Title: LOC100273752 (Chlorophyll a-b binding protein, chloroplastic) in Zea mays [B4FXB0]

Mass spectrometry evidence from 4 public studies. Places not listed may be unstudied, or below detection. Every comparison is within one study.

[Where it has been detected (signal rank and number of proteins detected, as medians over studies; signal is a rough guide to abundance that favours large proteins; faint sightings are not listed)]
leaf: no. 80 of 1500 (3 studies, 70 to 270)

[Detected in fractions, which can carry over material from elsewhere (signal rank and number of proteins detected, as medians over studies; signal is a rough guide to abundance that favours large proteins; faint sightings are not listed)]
leaf, depleted of abundant proteins: no. 310 of 2100 (1 study)

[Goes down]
leaves of popcorn maize seedlings of the osmotic-tolerant inbred line 1824-2; PEG osmotic stress vs control in tolerant line: 12× (n=3)
leaves of popcorn maize seedlings of the osmotic-sensitive inbred line 1877-3; PEG osmotic stress vs control in sensitive line: 9.6× (n=3)